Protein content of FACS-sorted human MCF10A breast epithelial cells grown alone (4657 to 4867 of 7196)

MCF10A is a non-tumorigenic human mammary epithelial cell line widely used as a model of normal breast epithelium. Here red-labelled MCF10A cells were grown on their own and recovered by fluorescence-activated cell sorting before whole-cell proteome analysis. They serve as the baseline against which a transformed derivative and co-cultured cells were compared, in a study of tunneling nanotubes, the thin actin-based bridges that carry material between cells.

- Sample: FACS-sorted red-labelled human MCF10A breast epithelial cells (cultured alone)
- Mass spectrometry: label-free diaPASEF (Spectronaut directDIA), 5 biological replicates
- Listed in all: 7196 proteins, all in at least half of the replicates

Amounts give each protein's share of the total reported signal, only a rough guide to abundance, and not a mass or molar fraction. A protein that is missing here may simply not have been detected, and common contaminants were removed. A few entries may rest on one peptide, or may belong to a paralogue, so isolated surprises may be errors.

| rank | gene name | accession | protein | abundance (ppm) |
| --- | --- | --- | --- | --- |
| 4657 | NAA38 | Q9BRA0 | N-alpha-acetyltransferase 38, NatC auxiliary subunit | 16 |
| 4658 | AIRIM | Q9NX04 | AFG2-interacting ribosome maturation factor | 16 |
| 4659 | SP3 | Q02447 | Transcription factor Sp3 | 16 |
| 4660 | COPRS | Q9NQ92 | Coordinator of PRMT5 and differentiation stimulator | 16 |
| 4661 | TRIOBP | Q9H2D6 | TRIO and F-actin-binding protein | 16 |
| 4662 | CHML | P26374 | Rab proteins geranylgeranyltransferase component A 2 | 16 |
| 4663 | OGFRL1 | Q5TC84 | Opioid growth factor receptor-like protein 1 | 16 |
| 4664 | KIF3B | O15066 | Kinesin-like protein KIF3B | 16 |
| 4665 | MFSD1 | Q9H3U5 | Lysosomal dipeptide transporter MFSD1 | 16 |
| 4666 | NFRKB | Q6P4R8 | Nuclear factor related to kappa-B-binding protein | 16 |
| 4667 | UCKL1 | Q9NWZ5 | Uridine-cytidine kinase-like 1 | 16 |
| 4668 | PLXNA1 | Q9UIW2 | Plexin-A1 | 16 |
| 4669 | PGAP4 | Q9BRR3 | GPI-N-acetylgalactosamine transferase PGAP4 | 16 |
| 4670 | GEMIN6 | Q8WXD5 | Gem-associated protein 6 | 16 |
| 4671 | CFAP36 | Q96G28 | Cilia- and flagella-associated protein 36 | 16 |
| 4672 | PHKA2 | P46019 | Phosphorylase b kinase regulatory subunit alpha, liver isoform | 16 |
| 4673 | ENTPD2 | Q9Y5L3 | Ectonucleoside triphosphate diphosphohydrolase 2 | 16 |
| 4674 | PDSS1 | Q5T2R2 | All trans-polyprenyl-diphosphate synthase PDSS1 | 16 |
| 4675 | METTL9 | Q9H1A3 | Protein-L-histidine N-pros-methyltransferase | 16 |
| 4676 | DPY19L4 | Q7Z388 | Probable C-mannosyltransferase DPY19L4 | 16 |
| 4677 | SLC31A1 | O15431 | High affinity copper uptake protein 1 | 16 |
| 4678 | PARG | Q86W56 | Poly(ADP-ribose) glycohydrolase | 16 |
| 4679 | RDH16 | O75452 | Retinol dehydrogenase 16 | 16 |
| 4680 | SYNRG | Q9UMZ2 | Synergin gamma | 16 |
| 4681 | BBX | Q8WY36 | HMG box transcription factor BBX | 16 |
| 4682 | IFI30 | P13284 | Gamma-interferon-inducible lysosomal thiol reductase | 16 |
| 4683 | TMEM135 | Q86UB9 | Transmembrane protein 135 | 16 |
| 4684 | CLDN1 | O95832 | Claudin-1 | 16 |
| 4685 | PDE4DIP | Q5VU43 | Myomegalin | 16 |
| 4686 | NTMT1 | Q9BV86 | N-terminal Xaa-Pro-Lys N-methyltransferase 1 | 16 |
| 4687 | HAUS5 | O94927 | HAUS augmin-like complex subunit 5 | 16 |
| 4688 | TOM1L2 | Q6ZVM7 | TOM1-like protein 2 | 16 |
| 4689 | PDSS2 | Q86YH6 | All trans-polyprenyl-diphosphate synthase PDSS2 | 16 |
| 4690 | CNOT4 | O95628 | CCR4-NOT transcription complex subunit 4 | 16 |
| 4691 | RNASEH2B | Q5TBB1 | Ribonuclease H2 subunit B | 16 |
| 4692 | NT5C3B | Q969T7 | 7-methylguanosine phosphate-specific 5'-nucleotidase | 16 |
| 4693 | COMMD7 | Q86VX2 | COMM domain-containing protein 7 | 16 |
| 4694 | ZDHHC21 | Q8IVQ6 | Palmitoyltransferase ZDHHC21 | 16 |
| 4695 | ALG9 | Q9H6U8 | Alpha-1,2-mannosyltransferase ALG9 | 16 |
| 4696 | RPUSD2 | Q8IZ73 | Pseudouridylate synthase RPUSD2 | 16 |
| 4697 | THADA | Q6YHU6 | tRNA (32-2'-O)-methyltransferase regulator THADA | 16 |
| 4698 | ACYP2 | P14621 | Acylphosphatase-2 | 16 |
| 4699 | GBP2 | P32456 | Guanylate-binding protein 2 | 16 |
| 4700 | EMB | Q6PCB8 | Embigin | 16 |
| 4701 | LACTB2 | Q53H82 | Endoribonuclease LACTB2 | 16 |
| 4702 | CNOT8 | Q9UFF9 | CCR4-NOT transcription complex subunit 8 | 16 |
| 4703 | ZMYM3 | Q14202 | Zinc finger MYM-type protein 3 | 16 |
| 4704 | GLE1 | Q53GS7 | mRNA export factor GLE1 | 16 |
| 4705 | IMUP | Q9GZP8 | Immortalization up-regulated protein | 16 |
| 4706 | FEZ2 | Q9UHY8 | Fasciculation and elongation protein zeta-2 | 16 |
| 4707 | STRBP | Q96SI9 | Spermatid perinuclear RNA-binding protein | 16 |
| 4708 | ZC3H7A | Q8IWR0 | Zinc finger CCCH domain-containing protein 7A | 16 |
| 4709 | SLC49A4 | Q96SL1 | Solute carrier family 49 member 4 | 16 |
| 4710 | CEP97 | Q8IW35 | Centrosomal protein of 97 kDa | 16 |
| 4711 | MAX | P61244 | Protein max | 16 |
| 4712 | FADS2 | O95864 | Acyl-CoA 6-desaturase | 16 |
| 4713 | PLCG1 | P19174 | 1-phosphatidylinositol 4,5-bisphosphate phosphodiesterase gamma-1 | 16 |
| 4714 | TGM2 | P21980 | Protein-glutamine gamma-glutamyltransferase 2 | 16 |
| 4715 | YJU2 | Q9BW85 | Splicing factor YJU2 | 16 |
| 4716 | SLC5A3 | P53794 | Sodium/myo-inositol cotransporter | 16 |
| 4717 | MBD1 | Q9UIS9 | Methyl-CpG-binding domain protein 1 | 16 |
| 4718 | MFAP3 | P55082 | Microfibril-associated glycoprotein 3 | 16 |
| 4719 | RING1 | Q06587 | E3 ubiquitin-protein ligase RING1 | 16 |
| 4720 | GNB1L | Q9BYB4 | Guanine nucleotide-binding protein subunit beta-like protein 1 | 16 |
| 4721 | PNKD | Q8N490 | Probable thioesterase PNKD | 16 |
| 4722 | ABHD12 | Q8N2K0 | Lysophosphatidylserine lipase ABHD12 | 16 |
| 4723 | SYTL1 | Q8IYJ3 | Synaptotagmin-like protein 1 | 16 |
| 4724 | CTSL | P07711 | Procathepsin L | 16 |
| 4725 | SLPI | P03973 | Antileukoproteinase | 16 |
| 4726 | FUCA1 | P04066 | Tissue alpha-L-fucosidase | 16 |
| 4727 | MTERF3 | Q96E29 | Transcription termination factor 3, mitochondrial | 16 |
| 4728 | QPCTL | Q9NXS2 | Glutaminyl-peptide cyclotransferase-like protein | 16 |
| 4729 | TP53BP2 | Q13625 | Apoptosis-stimulating of p53 protein 2 | 16 |
| 4730 | FBXO4 | Q9UKT5 | F-box only protein 4 | 16 |
| 4731 | SLC25A40 | Q8TBP6 | Mitochondrial glutathione transporter SLC25A40 | 16 |
| 4732 | NAA30 | Q147X3 | N-alpha-acetyltransferase 30 | 16 |
| 4733 | ACAD8 | Q9UKU7 | Isobutyryl-CoA dehydrogenase, mitochondrial | 16 |
| 4734 | KBTBD2 | Q8IY47 | Kelch repeat and BTB domain-containing protein 2 | 16 |
| 4735 | PEX2 | P28328 | Peroxisome biogenesis factor 2 | 16 |
| 4736 | MRTFB | Q9ULH7 | Myocardin-related transcription factor B | 16 |
| 4737 | DENND6A | Q8IWF6 | Protein DENND6A | 16 |
| 4738 | TOMM22 | Q9NS69 | Mitochondrial import receptor subunit TOM22 homolog | 16 |
| 4739 | TAF5 | Q15542 | Transcription initiation factor TFIID subunit 5 | 16 |
| 4740 | ATAD3B | Q5T9A4 | ATPase family AAA domain-containing protein 3B | 16 |
| 4741 | UBE2V2 | Q15819 | Ubiquitin-conjugating enzyme E2 variant 2 | 16 |
| 4742 | FKBP7 | Q9Y680 | Peptidyl-prolyl cis-trans isomerase FKBP7 | 16 |
| 4743 | TSR2 | Q969E8 | Pre-rRNA-processing protein TSR2 homolog | 16 |
| 4744 | POLA1 | P09884 | DNA polymerase alpha catalytic subunit | 16 |
| 4745 | ECD | O95905 | Protein ecdysoneless homolog | 16 |
| 4746 | ISCA2 | Q86U28 | Iron-sulfur cluster assembly 2 homolog, mitochondrial | 16 |
| 4747 | STX16 | O14662 | Syntaxin-16 | 16 |
| 4748 | IL1A | P01583 | Interleukin-1 alpha | 16 |
| 4749 | GAS2L1 | Q99501 | GAS2-like protein 1 | 16 |
| 4750 | TOR3A | Q9H497 | Torsin-3A | 16 |
| 4751 | SMC6 | Q96SB8 | Structural maintenance of chromosomes protein 6 | 16 |
| 4752 | VPS50 | Q96JG6 | Syndetin | 16 |
| 4753 | SYT13 | Q7L8C5 | Synaptotagmin-13 | 16 |
| 4754 | ASAP1 | Q9ULH1 | Arf-GAP with SH3 domain, ANK repeat and PH domain-containing protein 1 | 16 |
| 4755 | KIRREL1 | Q96J84 | Kin of IRRE-like protein 1 | 16 |
| 4756 | RNF113A | O15541 | E3 ubiquitin-protein ligase RNF113A | 16 |
| 4757 | TYW5 | A2RUC4 | tRNA wybutosine-synthesizing protein 5 | 16 |
| 4758 | SHPK | Q9UHJ6 | Sedoheptulokinase | 16 |
| 4759 | VPS8 | Q8N3P4 | Vacuolar protein sorting-associated protein 8 homolog | 16 |
| 4760 | EHMT2 | Q96KQ7 | Histone-lysine N-methyltransferase EHMT2 | 16 |
| 4761 | PDCD6 | O75340 | Programmed cell death protein 6 | 16 |
| 4762 | MYO5A | Q9Y4I1 | Unconventional myosin-Va | 15 |
| 4763 | ADIPOR1 | Q96A54 | Adiponectin receptor protein 1 | 15 |
| 4764 | CSNK1G3 | Q9Y6M4 | Casein kinase I isoform gamma-3 | 15 |
| 4765 | LRRC57 | Q8N9N7 | Leucine-rich repeat-containing protein 57 | 15 |
| 4766 | MPG | P29372 | DNA-3-methyladenine glycosylase | 15 |
| 4767 | TJP3 | O95049 | Tight junction protein ZO-3 | 15 |
| 4768 | ARL6IP1 | Q15041 | ADP-ribosylation factor-like protein 6-interacting protein 1 | 15 |
| 4769 | RHOD | O00212 | Rho-related GTP-binding protein RhoD | 15 |
| 4770 | METTL5 | Q9NRN9 | rRNA N(6)-adenosine-methyltransferase METTL5 | 15 |
| 4771 | INTS2 | Q9H0H0 | Integrator complex subunit 2 | 15 |
| 4772 | TTF2 | Q9UNY4 | Transcription termination factor 2 | 15 |
| 4773 | RMND1 | Q9NWS8 | Required for meiotic nuclear division protein 1 homolog | 15 |
| 4774 | DNMBP | Q6XZF7 | Dynamin-binding protein | 15 |
| 4775 | STK25 | O00506 | Serine/threonine-protein kinase 25 | 15 |
| 4776 | ST7 | Q9NRC1 | Suppressor of tumorigenicity 7 protein | 15 |
| 4777 | RNASEH2C | Q8TDP1 | Ribonuclease H2 subunit C | 15 |
| 4778 | MRPL55 | Q7Z7F7 | Large ribosomal subunit protein mL55 | 15 |
| 4779 | POM121 | Q96HA1 | Nuclear envelope pore membrane protein POM 121 | 15 |
| 4780 | LRRC41 | Q15345 | Leucine-rich repeat-containing protein 41 | 15 |
| 4781 | NUDT15 | Q9NV35 | Nucleotide triphosphate diphosphatase NUDT15 | 15 |
| 4782 | TRIM26 | Q12899 | Tripartite motif-containing protein 26 | 15 |
| 4783 | KDM5C | P41229 | Lysine-specific demethylase 5C | 15 |
| 4784 | MGAT2 | Q10469 | Alpha-1,6-mannosyl-glycoprotein 2-beta-N-acetylglucosaminyltransferase | 15 |
| 4785 | TTC39C | Q8N584 | Tetratricopeptide repeat protein 39C | 15 |
| 4786 | RPP14 | O95059 | Ribonuclease P protein subunit p14 | 15 |
| 4787 | ALG12 | Q9BV10 | Dol-P-Man:Man(7)GlcNAc(2)-PP-Dol alpha-1,6-mannosyltransferase | 15 |
| 4788 | SLC25A36 | Q96CQ1 | Solute carrier family 25 member 36 | 15 |
| 4789 | TMEM41A | Q96HV5 | Transmembrane protein 41A | 15 |
| 4790 | FUNDC1 | Q8IVP5 | FUN14 domain-containing protein 1 | 15 |
| 4791 | OSBPL10 | Q9BXB5 | Oxysterol-binding protein-related protein 10 | 15 |
| 4792 | PIK3CA | P42336 | Phosphatidylinositol 4,5-bisphosphate 3-kinase catalytic subunit alpha isoform | 15 |
| 4793 | ACOT8 | O14734 | Acyl-coenzyme A thioesterase 8 | 15 |
| 4794 | BLOC1S3 | Q6QNY0 | Biogenesis of lysosome-related organelles complex 1 subunit 3 | 15 |
| 4795 | NFIX | Q14938 | Nuclear factor 1 X-type | 15 |
| 4796 | ATG4B | Q9Y4P1 | Cysteine protease ATG4B | 15 |
| 4797 | RAB23 | Q9ULC3 | Ras-related protein Rab-23 | 15 |
| 4798 | FAM89A | Q96GI7 | Protein FAM89A | 15 |
| 4799 | POFUT2 | Q9Y2G5 | GDP-fucose protein O-fucosyltransferase 2 | 15 |
| 4800 | FYTTD1 | Q96QD9 | UAP56-interacting factor | 15 |
| 4801 | SRSF4 | Q08170 | Serine/arginine-rich splicing factor 4 | 15 |
| 4802 | PHF14 | O94880 | PHD finger protein 14 | 15 |
| 4803 | PDCL | Q13371 | Phosducin-like protein | 15 |
| 4804 | WDR81 | Q562E7 | WD repeat-containing protein 81 | 15 |
| 4805 | TOP3A | Q13472 | DNA topoisomerase 3-alpha | 15 |
| 4806 | TANGO6 | Q9C0B7 | Transport and Golgi organization protein 6 homolog | 15 |
| 4807 | FZD6 | O60353 | Frizzled-6 | 15 |
| 4808 | IMPACT | Q9P2X3 | Protein IMPACT | 15 |
| 4809 | STBD1 | O95210 | Starch-binding domain-containing protein 1 | 15 |
| 4810 | METTL2A | Q96IZ6 | tRNA N(3)-cytidine methyltransferase METTL2A | 15 |
| 4811 | RAVER2 | Q9HCJ3 | Ribonucleoprotein PTB-binding 2 | 15 |
| 4812 | ESS2 | Q96DF8 | Splicing factor ESS-2 homolog | 15 |
| 4813 | PHLDB1 | Q86UU1 | Pleckstrin homology-like domain family B member 1 | 15 |
| 4814 | STN1 | Q9H668 | CST complex subunit STN1 | 15 |
| 4815 | TMLHE | Q9NVH6 | Trimethyllysine dioxygenase, mitochondrial | 15 |
| 4816 | GFER | P55789 | FAD-linked sulfhydryl oxidase ALR | 15 |
| 4817 | RNASET2 | O00584 | Ribonuclease T2 | 15 |
| 4818 | ZNF800 | Q2TB10 | Zinc finger protein 800 | 15 |
| 4819 | EEF1AKMT4-ECE2 | P0DPD8 | EEF1AKMT4-ECE2 readthrough transcript protein | 15 |
| 4820 | RNF25 | Q96BH1 | E3 ubiquitin-protein ligase RNF25 | 15 |
| 4821 | EIF2AK4 | Q9P2K8 | eIF-2-alpha kinase GCN2 | 15 |
| 4822 | WASF1 | Q92558 | Actin-binding protein WASF1 | 15 |
| 4823 | RANBP10 | Q6VN20 | Ran-binding protein 10 | 15 |
| 4824 | XPO6 | Q96QU8 | Exportin-6 | 15 |
| 4825 | TSEN34 | Q9BSV6 | tRNA-splicing endonuclease subunit Sen34 | 15 |
| 4826 | MCUB | Q9NWR8 | Calcium uniporter regulatory subunit MCUb, mitochondrial | 15 |
| 4827 | OSBPL11 | Q9BXB4 | Oxysterol-binding protein-related protein 11 | 15 |
| 4828 | UNC93B1 | Q9H1C4 | Protein unc-93 homolog B1 | 15 |
| 4829 | PIGO | Q8TEQ8 | GPI ethanolamine phosphate transferase 3, catalytic subunit | 15 |
| 4830 | GNA12 | Q03113 | Guanine nucleotide-binding protein subunit alpha-12 | 15 |
| 4831 | RBM6 | P78332 | RNA-binding protein 6 | 15 |
| 4832 | TMEM231 | Q9H6L2 | Transmembrane protein 231 | 15 |
| 4833 | FITM2 | Q8N6M3 | Acyl-coenzyme A diphosphatase FITM2 | 15 |
| 4834 | GTF2A1 | P52655 | Transcription initiation factor IIA subunit 1 | 15 |
| 4835 | PITX1 | P78337 | Pituitary homeobox 1 | 15 |
| 4836 | CPNE8 | Q86YQ8 | Copine-8 | 15 |
| 4837 | TONSL | Q96HA7 | Tonsoku-like protein | 15 |
| 4838 | CNOT7 | Q9UIV1 | CCR4-NOT transcription complex subunit 7 | 15 |
| 4839 | TAF8 | Q7Z7C8 | Transcription initiation factor TFIID subunit 8 | 15 |
| 4840 | SLC19A1 | P41440 | Reduced folate transporter | 15 |
| 4841 | CAMK2G | Q13555 | Calcium/calmodulin-dependent protein kinase type II subunit gamma | 15 |
| 4842 | KAT14 | Q9H8E8 | Cysteine-rich protein 2-binding protein | 15 |
| 4843 | RAB11FIP1 | Q6WKZ4 | Rab11 family-interacting protein 1 | 15 |
| 4844 | HOXC8 | P31273 | Homeobox protein Hox-C8 | 15 |
| 4845 | PFDN5 | Q99471 | Prefoldin subunit 5 | 15 |
| 4846 | AJUBA | Q96IF1 | LIM domain-containing protein ajuba | 15 |
| 4847 | MNAT1 | P51948 | CDK-activating kinase assembly factor MAT1 | 15 |
| 4848 | WDR37 | Q9Y2I8 | WD repeat-containing protein 37 | 15 |
| 4849 | MT1L | Q93083 | Metallothionein-1L | 15 |
| 4850 | MRPL32 | Q9BYC8 | Large ribosomal subunit protein bL32m | 15 |
| 4851 | MAFF | Q9ULX9 | Transcription factor MafF | 15 |
| 4852 | ANKRD13A | Q8IZ07 | Ankyrin repeat domain-containing protein 13A | 15 |
| 4853 | ZFYVE16 | Q7Z3T8 | Zinc finger FYVE domain-containing protein 16 | 15 |
| 4854 | TUBAL3 | A6NHL2 | Tubulin alpha chain-like 3 | 15 |
| 4855 | SMG1 | Q96Q15 | Serine/threonine-protein kinase SMG1 | 15 |
| 4856 | CTSH | P09668 | Pro-cathepsin H | 15 |
| 4857 | GTF2H4 | Q92759 | General transcription factor IIH subunit 4 | 15 |
| 4858 | CLK1 | P49759 | Dual specificity protein kinase CLK1 | 15 |
| 4859 | PHYH | O14832 | Phytanoyl-CoA dioxygenase, peroxisomal | 15 |
| 4860 | SETDB1 | Q15047 | Histone-lysine N-methyltransferase SETDB1 | 15 |
| 4861 | ZNF148 | Q9UQR1 | Zinc finger protein 148 | 15 |
| 4862 | ANKS1A | Q92625 | Ankyrin repeat and SAM domain-containing protein 1A | 15 |
| 4863 | PTPN9 | P43378 | Tyrosine-protein phosphatase non-receptor type 9 | 15 |
| 4864 | TERF2 | Q15554 | Telomeric repeat-binding factor 2 | 15 |
| 4865 | SLC20A2 | Q08357 | Sodium-dependent phosphate transporter 2 | 15 |
| 4866 | SNRNP27 | Q8WVK2 | U4/U6.U5 small nuclear ribonucleoprotein 27 kDa protein | 15 |
| 4867 | ATP6V1F | Q16864 | V-type proton ATPase subunit F | 15 |